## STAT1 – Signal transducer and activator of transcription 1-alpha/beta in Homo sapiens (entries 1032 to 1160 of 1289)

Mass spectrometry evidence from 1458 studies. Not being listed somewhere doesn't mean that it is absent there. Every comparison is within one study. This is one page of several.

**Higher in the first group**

- human HFF-1 foreskin fibroblasts; HCMV infection (72 h) vs mock, in wild-type cells: 2.7x (n=4)
- human HFF-1 foreskin fibroblasts; HCMV infection (48 h) vs mock, in ZAP knockout cells: 4.1x (n=4)
- human HFF-1 foreskin fibroblasts; HCMV infection (72 h) vs mock, in ZAP knockout cells: 2.6x (n=4)
- human HT-1080 fibrosarcoma cells; miR-940 overexpression vs control pre-miR transfection: 1.5x (n=4)
- human hTERT RPE-1 retinal pigment epithelial cells; ionizing radiation-induced senescence vs proliferating cells: 2x (n=4)
- human Huh7.5 hepatoma cells transduced with lentivirus; dengue virus 2 infection vs mock, in empty-vector control cells: 1.8x (n=5)
- cultured human umbilical vein endothelial cells; interferon gamma vs untreated: 6.6x (n=3)
- primary human umbilical vein endothelial cells (HUVEC) in culture; EROS siRNA vs control siRNA: 5.4x (n=4)
- ileal biopsies from patients with Crohn's disease; ulcer edge vs paired non-involved tissue: 1.7x (n=8)
- human imBMEP-A immortalized bone marrow erythroid progenitor cells; day 7 vs day 0 of differentiation: 2.3x (n=8)
- induced hepatocytes differentiated from human iPSCs in culture vs human induced pluripotent stem cells; induced hepatocytes vs iPSCs, both control: 1.8x (n=5)
- H9 human embryonic stem cells differentiating into induced neurons by NGN2 induction; day 1 vs day 0 of neuronal differentiation: 1.3x (n=2)
- H9 human embryonic stem cells differentiating into induced neurons by NGN2 induction; day 2 vs day 0 of neuronal differentiation: 1.5x (n=2)
- H9 human embryonic stem cells differentiating into induced neurons by NGN2 induction; day 8 vs day 0 of neuronal differentiation: 1.5x (n=2)
- H9 human embryonic stem cells differentiating into induced neurons by NGN2 induction; day 10 vs day 0 of neuronal differentiation: 1.4x (n=2)
- human iPSC-derived NGN2-induced glial-free excitatory neurons (igNeurons) differentiated from iPSCs; day 15 vs day 9 of differentiation: 2.2x (n=3)
- infrarenal abdominal aorta tissue from human adults; aneurysm tissue without thrombus vs control aorta: 1.9x (n=5)
- laser-microdissected inner epidermis (excluding stratum corneum) of human skin biopsies; lesional vs non-lesional skin of psoriasis patients: 2.9x (n=8)
- laser-microdissected inner epidermis (excluding stratum corneum) of human skin biopsies; lesional psoriasis skin vs healthy control skin: 4.5x (n=8)
- intestinal biopsies (ileum or colon) from newly diagnosed, treatment-naive patients and healthy controls; Crohn's disease vs healthy control: 2.8x (n=67)
- small extracellular vesicles from the supernatant of human iPSC-derived astrocytes; TNFα and IL-1β stimulation (14 days) vs unstimulated: 3.9x (n=5)
- decellularized extracellular matrix deposited by iPSC-derived cardiac fibroblasts; pro-fibrotic conditions (no bFGF, higher seeding density) vs control (bFGF): 3.2x (n=3)
- human induced pluripotent stem cells differentiated into keratinocytes in culture; passage 0 vs day 17 of differentiation: 3.6x (n=5)
- macrophages differentiated from human induced pluripotent stem cells; IFNγ plus LPS (48 h) vs untreated: 6.3x (n=3)
- macrophages differentiated from human induced pluripotent stem cells; IFNγ plus LPS vs IL-4 (48 h): 6.5x (n=3)
- human iPSC-derived microglia-like cells; 1000 nM PTN vs untreated: 1.6x (n=4)
- human JeKo-1 mantle cell lymphoma cells with CRISPR activation; CTL019 CAR-T cells (3 days) vs no CAR-T cells, non-targeting control: 9.2x (n=3)
- lysosomes isolated by Lyso-IP from human K562 CRISPRi cells (total lysosomal extract); ATP6V1E1 knockdown vs non-targeting control: 1.4x (n=3)
- formalin-fixed paraffin-embedded kidney transplant biopsies from patients; polyomavirus BK nephropathy vs stable graft function control: quantified only in BK nephropathy (n=5, technical repeats)
- cultured human kidney endothelial cells; interferon gamma vs untreated: 6.6x (n=3)
- immortalized human KM155C25 skeletal muscle satellite cells; differentiation day 3 (72 h) vs proliferating myoblasts (day -1): 1.5x (n=3)
- immortalized human KM155C25 skeletal muscle satellite cells; differentiation day 4 (96 h) vs proliferating myoblasts (day -1): 2.1x (n=3)
- formalin-fixed paraffin-embedded liver tissue from patients with hepatocellular carcinoma; lymphocyte-rich hepatocellular carcinoma vs adjacent normal tissue: 2.3x (n=13)
- liver biopsies from adults; NASH vs healthy liver: 2.5x (n=4)
- liver tissue of adults; autoimmune hepatitis vs metabolic dysfunction-associated steatotic liver disease: 2.3x (n=15)
- surgically resected lung tissue from lung adenocarcinoma patients; lung adenocarcinoma vs matched adjacent normal lung: 3.2x (n=22)
- lung tissue of non-small cell lung cancer patients; lung tumor vs normal tumor-adjacent tissue: 1.6x (n=25)
- cultured human lung endothelial cells; interferon gamma vs untreated: 7.8x (n=3)
- monocyte-derived myeloid cells from healthy human blood donors vs monocytes from healthy human blood donors; M1 macrophages vs monocytes: 11x (n=3)
- monocyte-derived myeloid cells from healthy human blood donors vs monocytes from healthy human blood donors; M2 macrophages vs monocytes: 2.1x (n=3)
- human MCF7 breast cancer cells; CDS2 knockout vs control sgRNA: 1.8x (n=4)
- human MD55A3 melanoma cells; IFNγ (250 U/ml, 48 h) vs untreated: 6.3x (n=2)
- human MDA-MB-231 triple-negative breast cancer cells; cisplatin-resistant vs cisplatin-sensitive: 1.5x (n=3)
- human MDA-MB-231 triple-negative breast cancer cells; cisplatin-resistant vs cisplatin-sensitive: 1.7x (n=3)
- surface proteins of human monocyte-derived macrophages differentiated in culture from CD14+ blood monocytes; interferon gamma (M1 polarisation) vs M-CSF-only control: 11x (n=2)
- in vitro polarized macrophages derived from blood monocytes of healthy donors; M1 polarization (LPS + IFN-gamma) vs M2 polarization (IL-4 + IL-13): 3.7x (n=3)
- human monocyte-derived M1 macrophages (M-CSF differentiated, then LPS and IFN-γ for 2 days); extracellular ORF8 (48 h) vs mock: 1.5x (n=3)
- monocyte-derived myeloid cells from healthy human blood donors; CAF-induced MDSC vs immature dendritic cells: 1.8x (n=3)
- human primary myoblasts from quadriceps muscle; Zika virus Pf13 (48 h) vs mock-infected: 1.5x (n=3)
- primary human nasal epithelial cells differentiated at air-liquid interface; SARS-CoV-2 infection (72 h) vs mock infection: 3.4x (n=6)
- human NCI-H1944 lung adenocarcinoma cells; IFN-γ (24 h) vs no IFN-γ, both with negative control siRNA: 1.7x (n=3)
- human NCI-H1944 lung adenocarcinoma cells; IFN-γ (48 h) vs no IFN-γ, both with negative control siRNA: 1.7x (n=3)
- human NCI-H1944 lung adenocarcinoma cells; IFN-γ (24 h) vs no IFN-γ, both with PTP4A1 siRNA: 1.9x (n=3)
- human NCI-H1944 lung adenocarcinoma cells; IFN-γ (48 h) vs no IFN-γ, both with PTP4A1 siRNA: 1.9x (n=3)
- purified blood neutrophils from humans; sickle cell disease vs healthy: 2.3x (n=4)
- cytosol of blood neutrophils from people; severe COVID-19 vs healthy: quantified only in severe COVID-19 (n=4)
- human OCI-Ly8 diffuse large B cell lymphoma cells; DOT1L inhibitor plus EZH2 inhibitor vs DMSO: 1.8x (n=4)
- formalin-fixed paraffin-embedded pancreas tissue from people; acinar cell carcinoma vs normal: 7.7x (n=9)
- formalin-fixed paraffin-embedded pancreas tissue from people; pancreatoblastoma vs normal: 3.9x (n=9)
- formalin-fixed paraffin-embedded pancreas tissue from people; pancreatic ductal adenocarcinoma vs normal: 9.7x (n=9)
- conditioned medium of human pancreatic stellate cells; SHP099 vs DMSO: 1.5x (n=3)
- human PaTu-8902 pancreatic cancer cells; 500 nM brequinar (7 days) vs DMSO: 1.7x (n=3)
- human PaTu-8902 pancreatic cancer cells; 5 uM brequinar (7 days) vs DMSO: 1.5x (n=3)
- human PC-3 prostate cancer cells; long-term zinc treatment vs untreated: 2.3x (n=3)
- human PC3 prostate cancer cells vs human RWPE-1 benign prostate epithelial cells; PC3 prostate cancer cells vs benign RWPE-1 cells, both in MEM: 4.4x (n=3)
- human ReNcell neural stem cells differentiated into neurons; day 8 vs day 0 of neuronal induction, 2D culture: 1.6x (n=2)
- human ReNcell neural stem cells differentiated into neurons; day 18 vs day 0 of neuronal induction, 2D culture: 1.7x (n=2)
- human ReNcell neural stem cells differentiated into neurons; day 8 vs day 0 of neuronal induction, 3D culture: 1.5x (n=2)
- human ReNcell neural stem cells differentiated into neurons; day 18 vs day 0 of neuronal induction, 3D culture: 1.8x (n=2)
- human induced pluripotent stem cell-derived retinal pigment epithelium monolayers; 48 h after enzymatic dissociation vs undissociated monolayer: 1.3x (n=3)
- human RPE1 cells arrested in G1 with palbociclib; palbociclib alone (enlarged) vs palbociclib plus Torin1 for 6 days: 1.6x (n=3)
- human RPE1 cells arrested in G1 with palbociclib; enlarged cells vs contact-inhibited cells, both in palbociclib for 6 days: 1.4x (n=3)
- human RPTEC/TERT1 renal proximal tubular epithelial cells; FLCN knockout vs FLCN wild-type: 2.3x (n=3)
- in vitro differentiated human SGBS adipocytes; 10 µM TBBPA vs DMSO (8 days): 2.1x (n=4)
- in vitro differentiated human SGBS adipocytes; 10 µM TCBPA vs DMSO (8 days): 1.6x (n=4)
- human SH-SY5Y neuroblastoma cells; retinoic acid (7 days) vs vehicle: 4.8x (n=3)
- full-thickness skin biopsies from leg wounds of healthy older adults; 7 days after wounding vs 1 day after wounding: 1.6x (n=14)
- human SK-N-SH neuroblastoma cells; Japanese encephalitis virus infection vs mock: 4x (n=3)
- human SK-N-SH neuroblastoma cells; West Nile virus infection vs mock: 2.6x (n=3)
- human SKOV3-IP1 ovarian cancer cells; 500 nM decitabine vs untreated: 1.9x (n=3)
- human SNU-C5 colorectal cancer cells; IFNγ priming vs no priming, both infected with EPEC-0 for 2 h: 5.8x (n=2)
- human SNU-C5 colorectal cancer cells; IFNγ priming vs no priming, both infected with EPEC-1 for 2 h: 5.1x (n=2)
- human THP-1 monocytic cells; LPS (100 ng/ml, 24 h) vs untreated: 3.1x (n=3)
- human THP-1 cells; Semliki Forest virus infection vs mock: 1.7x (n=4)
- human THP-1 monocytic cells; interferon alpha (10 ng/mL, 16 h) vs untreated: 2.7x (n=3)
- PMA-differentiated human THP-1 cells expressing dCas9-KRAB (CRISPRi); LPS (100 ng/ml, 8 h) vs unstimulated: 1.6x (n=6)
- human THP-1 monocytic cells; 40 nM bis-HTE-dd-cGAMP for 18 h vs untreated: 3x (n=4)
- PMA-differentiated human THP-1 macrophages; heat-inactivated MVA (12 h) vs mock-infected (12 h): 1.7x (n=2)
- serum-free conditioned medium from PMA-differentiated human THP-1 macrophages; M1 polarisation (IFN-γ and LPS) vs unpolarised M0: 5.6x (n=3)
- PMA-differentiated human THP-1 macrophages; LPS + IFNγ (48 h) vs PBS control: 11x (n=4)
- PMA-differentiated human THP-1 macrophages; M1-like polarization (IFN-gamma + LPS) vs M0 macrophages: 14x (n=3)
- human TOV-112D ovarian cancer cells treated with transfection reagent; tRNALeu(TAA) transfection vs no tRNA, both with 100 nM camptothecin: 5.1x (n=3)
- human naive pluripotent stem cells differentiated in 2D culture toward trophectoderm; 2% DMSO vs N2B27 medium without DMSO: 2.6x
- trophoblast organoids derived from human trophoblast stem cells; BAP1 overexpression vs control: 2.4x (n=3)
- extracellular vesicles from human U266 multiple myeloma cells vs extracellular vesicles from human MM.1s multiple myeloma cells; U266 EVs vs MM.1s EVs: 11x (n=3)
- human U-2 OS osteosarcoma cells; IFN-γ (24 h) vs untreated control at 24 h: 9.5x (n=3)

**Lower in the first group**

- human A673 Ewing sarcoma cells with doxycycline-inducible EWSR1-FLI1 shRNA; doxycycline-induced EWSR1-FLI1 knockdown vs untreated: 1.6x (n=3)
- human bone marrow-derived mesenchymal stromal cells expanded in culture; adipogenic differentiation (14 days) vs undifferentiated: 4.4x (n=5)
- human C3A hepatocellular carcinoma cells; 3D culture vs 2D culture: 1.7x (n=3)
- human cerebral organoids derived from stem cells; day 25 vs day 0 of differentiation: 1.4x (n=4)
- human cerebral organoids derived from stem cells; day 43 vs day 0 of differentiation: 1.4x (n=4)
- human cerebral organoids derived from stem cells; day 70 vs day 0 of differentiation: 1.4x (n=4)
- 10-week cortical organoids differentiated from human induced pluripotent stem cells vs human induced pluripotent stem cells (UCLiOO017-A-1 line); cortical organoids (IDMA medium) vs undifferentiated iPSCs: 3x (n=3)
- 10-week cortical organoids differentiated from human induced pluripotent stem cells vs human induced pluripotent stem cells (UCLiOO017-A-1 line); cortical organoids (BrainPhys medium) vs undifferentiated iPSCs: 4.5x (n=3)
- human neural stem cells differentiated in culture for 14 days vs human neural stem cells in culture; 14 days of differentiation (PBS) vs undifferentiated: 1.6x (n=3)
- adipocytes differentiated in culture from stromal vascular fraction cells of human subcutaneous adipose tissue; rosiglitazone vs solvent control: 1.7x (n=7)
- primary normal human epidermal keratinocytes (NHEK) expanded in culture; UVA irradiation (7 days) vs unirradiated: 1.7x (n=3)
- human H1944 lung adenocarcinoma cells grown after hormone deprivation; hydrocortisone (2.75 µM, 48 h) vs vehicle: 1.8x (n=3)
- human HCT116 cells; indisulam (24 h) vs DMSO: 1.6x (n=6)
- human HEK293T cells; cPDS vs untreated: 1.5x (n=5)
- differentiated human HepaRG liver cells; 5 µM tebufenpyrad vs DMSO control, 24 h: 1.6x (n=3)
- differentiated human HepaRG liver cells; 10 µM tebufenpyrad vs DMSO control, 24 h: 1.8x (n=3)
- differentiated human HepaRG liver cells; 10 µM tebufenpyrad vs DMSO, 24 h: 1.6x (n=3)
- human HFE145 gastric epithelial cells; IQGAP1 knockout vs parental: 3.7x (n=4)
- human hiPSC-derived Ngn2-induced neurons vs human hiPSCs; Ngn2-induced neurons (18 days) vs hiPSCs: 2.9x (n=2)
- human iPSC-derived NGN2-induced glial-free excitatory neurons (igNeurons) differentiated from iPSCs; 9 days of differentiation vs undifferentiated iPSCs: 19x (n=3)
- human iPSC-derived NGN2-induced glial-free excitatory neurons (igNeurons) differentiated from iPSCs; day 40 neurons vs undifferentiated iPSCs: 5.4x (n=3)
- human iPSC-derived cells carrying doxycycline-inducible NGN2, cultured feeder-free; day 7 of neuronal induction vs undifferentiated iPSCs: 5.1x (n=3)
- human iPSC-derived cells carrying doxycycline-inducible NGN2, cultured feeder-free; day 14 of neuronal induction vs undifferentiated iPSCs: 3.2x (n=3)
- human induced pluripotent stem cells 201B7 vs human dermal fibroblasts HDF1388 in culture; iPSC 201B7 vs parental dermal fibroblasts: 8.5x (n=3)
- human KOLF2.1J iPSCs differentiated into neurons in culture; day 7 of neuronal differentiation vs undifferentiated iPSCs: 3.6x (n=5)
- human KOLF2.1J iPSCs differentiated into neurons in culture; day 10 of neuronal differentiation vs undifferentiated iPSCs: 4.5x (n=5)
- human KOLF2.1J iPSCs differentiated into neurons in culture; day 14 of neuronal differentiation vs undifferentiated iPSCs: 4.7x (n=5)
- human KOLF2.1J iPSCs differentiated into neurons in culture; day 21 of neuronal differentiation vs undifferentiated iPSCs: 3.9x (n=5)
- human KOLF2.1J iPSCs differentiated into neurons in culture; day 28 of neuronal differentiation vs undifferentiated iPSCs: 4x (n=5)
- human NGN3-inducible iPSC-derived neurons (NGN3m line) differentiated in culture; day 5 vs day 0 of doxycycline-induced NGN3 differentiation: 1.8x (n=3)
- human NGN3-inducible iPSC-derived neurons (NGN3m line) differentiated in culture; day 5 vs day 3 of doxycycline-induced NGN3 differentiation: 1.7x (n=3)
- human Ff-I01 iPSCs differentiated into hepatocyte-like cells in 2D culture; day 7 of differentiation vs day 0 iPSCs: 2.1x (n=3)
- human Ff-I01 iPSCs differentiated into hepatocyte-like cells in 2D culture; day 9 of differentiation vs day 0 iPSCs: 2.1x (n=3)